Title: pks2 Phthioceranic/hydroxyphthioceranic acid synthase in Mycobacterium tuberculosis [P9WQE9]

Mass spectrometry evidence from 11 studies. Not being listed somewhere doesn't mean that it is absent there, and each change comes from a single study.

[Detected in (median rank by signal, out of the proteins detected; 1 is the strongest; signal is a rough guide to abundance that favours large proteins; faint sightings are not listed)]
cultured cells [no. 240 of 2000 (10 studies, middle half 91 to 370)]

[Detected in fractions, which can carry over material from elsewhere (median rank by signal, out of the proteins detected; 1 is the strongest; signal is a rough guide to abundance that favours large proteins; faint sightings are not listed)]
cultured cells, inner membrane domain [no. 21 of 570 (1 study)]

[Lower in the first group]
culture supernatant of Mycobacterium tuberculosis | streptomycin and telaprevir vs streptomycin alone | 1.9x (n=3)